Escherichia coli yidC, Membrane protein insertase YidC [P25714]

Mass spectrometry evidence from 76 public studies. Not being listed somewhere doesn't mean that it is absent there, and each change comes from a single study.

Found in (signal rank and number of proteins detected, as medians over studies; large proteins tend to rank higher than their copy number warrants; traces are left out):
- cultured cells (Escherichia coli with Piromyces finnis)  rank 230 of 1600 (1 study)
- adhered cells  rank 230 of 950 (1 study)
- cultured cells  rank 420 of 1600 (61 studies, middle half 340 to 560)
- cultured cells (Escherichia coli with Escherichia virus T7)  rank 560 of 2700 (1 study)
- biofilm  rank 530 of 2100 (2 studies, 400 to 670)
- cultured cells (Escherichia coli with Eggerthella lenta)  rank 630 of 1300 (1 study)
- cultured cells (Escherichia coli with Escherichia phage hildybeyeler)  rank 900 of 2400 (1 study)
- SNU-C5 cells (Homo sapiens with Escherichia coli)  rank 6000 of 9100 (1 study)

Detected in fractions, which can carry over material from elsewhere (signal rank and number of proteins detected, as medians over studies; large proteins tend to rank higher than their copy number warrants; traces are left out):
- cultured cells, membrane vesicles, gradient fraction 5  rank 24 of 2000 (1 study)
- cultured cells, membrane vesicles, gradient fraction 4  rank 24 of 2000 (1 study)
- cultured cells, membrane vesicles, gradient fraction 6  rank 30 of 2000 (1 study)
- cultured cells, membrane vesicles, gradient fraction 3  rank 33 of 1600 (1 study)
- cultured cells, membrane vesicles, gradient fraction 7  rank 52 of 2000 (1 study)
- cultured cells, protein aggregates  rank 64 of 2400 (1 study)
- cultured cells, membrane vesicles, gradient fraction 11  rank 76 of 1900 (1 study)
- cultured cells, membranes  rank 72 of 1600 (2 studies, 40 to 100)
- cultured cells, Tris/Triton X-100-soluble fraction  rank 61 of 820 (1 study)
- cultured cells, 50S ribosomal particles  rank 70 of 860 (1 study)
- cultured cells, membrane vesicles, gradient fraction 8  rank 120 of 2000 (1 study)
- cultured cells, 40S particles  rank 93 of 1000 (1 study)
- cultured cells, outer membrane  rank 59 of 400 (1 study)
- cultured cells, 30S ribosomal particles  rank 110 of 1000 (1 study)
- cultured cells, Tris/SDS-soluble fraction  rank 100 of 650 (1 study)
- cultured cells, insoluble fraction  rank 200 of 1900 (1 study)
- cultured cells, OOPS interphase  rank 170 of 1100 (1 study)
- cultured cells, inclusion bodies  rank 210 of 1100 (1 study)
- cultured cells, 20S particles  rank 270 of 1100 (1 study)

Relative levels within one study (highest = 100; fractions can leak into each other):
- fractions of cultured cells: membrane vesicles, gradient fraction 4 100, membrane vesicles, gradient fraction 3 88, membrane vesicles, gradient fraction 5 86, membrane vesicles, gradient fraction 6 65, down to membrane vesicles 33
- fractions of cultured cells: Tris/Triton X-100-soluble fraction 100, Tris/SDS-soluble fraction 40

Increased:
- Escherichia coli W3110 Δrha cells carrying a rhamnose-inducible expression vector, grown in LB | periplasmic hGH production (DsbA signal peptide) vs empty vector | 3x (n=3)
- Escherichia coli W3110 Δrha cells carrying a rhamnose-inducible expression vector, grown in LB | periplasmic hGH production (Hbp signal peptide) vs empty vector | 4.9x (n=3)
- Escherichia coli W3110 Δrha cells carrying a rhamnose-inducible expression vector, grown in LB | periplasmic hGH production (OmpA signal peptide) vs empty vector | 3.8x (n=3)
- Escherichia coli K-12 cells growing in LB | 90 min outgrowth vs stationary phase (0 min) | 3.1x (n=2)
- Escherichia coli K-12 MG1655 cells grown in Gutnick minimal medium and nitrogen-starved for 24 h | hfq deletion vs wild type | 1.4x (n=3)
- Escherichia coli ATCC 25922 cells grown in LB to early stationary phase | corramycin (0.125x MIC) vs DMSO | 1.6x (n=4)
- Escherichia coli cells grown in M9 minimal medium | glucose plus casamino acids vs glucose only, strain LY177 | 2.3x (n=3)
- cultured Escherichia coli K-12 MG1655 cells grown in LB broth | lyophilized vs flash-frozen cell pellets before bead-beating | 10x (n=5)
- human SNU-C5 colorectal cancer cells | EPEC-0 infection (2 h) vs uninfected | 4.8x (n=2)
- human SNU-C5 colorectal cancer cells | EPEC-1 infection (2 h) vs uninfected | 25x (n=2)
- human SNU-C5 colorectal cancer cells | EPEC-2 infection (2 h) vs uninfected | 20x (n=2)
- human SNU-C5 colorectal cancer cells | EPEC-1 TirAA infection (2 h) vs uninfected | 30x (n=2)

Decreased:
- Escherichia coli K-12 DH5α cells grown in M9LB medium | early stationary phase vs exponential phase | 1.4x (n=3)
- OOPS interphase (protein-RNA adducts) from UV-cross-linked Escherichia coli K-12 DH5α cells grown in M9LB medium | exponential phase vs lag phase | 1.4x (n=3)
- OOPS interphase (protein-RNA adducts) from UV-cross-linked Escherichia coli K-12 DH5α cells grown in M9LB medium | early stationary phase vs exponential phase | 1.8x (n=3)
- Escherichia coli cells grown in M9 minimal medium | strain LY177 vs strain BW25113, both in glucose | 1.5x (n=3)

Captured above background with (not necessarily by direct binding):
- TALON pull-downs of membrane extracts from Escherichia coli BL21 cells overexpressing SecYEG | His-tagged SecYEG pull-down vs untagged SecYEG control, without cross-linking | 13x (n=4)
- anti-FLAG pull-downs of peptidisc-reconstituted membrane proteome from Escherichia coli K-12 cells | PpiD-SPA pull-down vs control pull-down | 31x (n=6)
- anti-FLAG pull-downs of peptidisc-reconstituted membrane proteome from Escherichia coli K-12 cells | SecY-SPA pull-down vs control pull-down | 13x (n=3)

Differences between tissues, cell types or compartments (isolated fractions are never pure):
- Escherichia coli K-12 MG1655 cells grown in LB to early stationary phase | Tris/Triton X-100-soluble fraction vs Tris-soluble fraction | quantified only in Triton-soluble (n=3)
- Escherichia coli K-12 MG1655 cells grown in LB to early stationary phase | Tris/SDS-soluble fraction vs Tris-soluble fraction | quantified only in SDS-soluble (n=3)